At1g15790 F7H2.13 protein, Arabidopsis thaliana [AT1G15790]

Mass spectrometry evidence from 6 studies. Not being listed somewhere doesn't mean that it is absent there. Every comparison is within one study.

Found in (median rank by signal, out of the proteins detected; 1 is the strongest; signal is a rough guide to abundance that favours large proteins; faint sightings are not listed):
• leaf	rank 1800 of 3700 (1 study)
• whole plant	rank 4300 of 8500 (2 studies, 3600 to 5000)

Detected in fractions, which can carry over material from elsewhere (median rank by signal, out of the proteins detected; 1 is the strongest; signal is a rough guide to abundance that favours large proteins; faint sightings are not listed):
• cell suspension culture, soluble fraction	rank 1600 of 6000 (1 study)

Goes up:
• pNHP1 line vs wild type, in leaves of 28-day-old Arabidopsis thaliana plants: 5.6× (n=3)
• pNHP2 line vs wild type, in leaves of 28-day-old Arabidopsis thaliana plants: 6.7× (n=3)
• snap33-1 mutant vs wild type, in 12-day-old Arabidopsis thaliana seedlings: 3.3× (n=3)
• carbon starvation vs control with carbon, in Arabidopsis thaliana Col-0 plants: 2.5× (n=4)
• nitrogen starvation vs control with nitrogen, in atg7 knockout, in Arabidopsis thaliana plants: 1.6× (n=4)
• nitrogen starvation vs control with nitrogen, in atg8 nine-gene mutant, in Arabidopsis thaliana plants: 3× (n=4)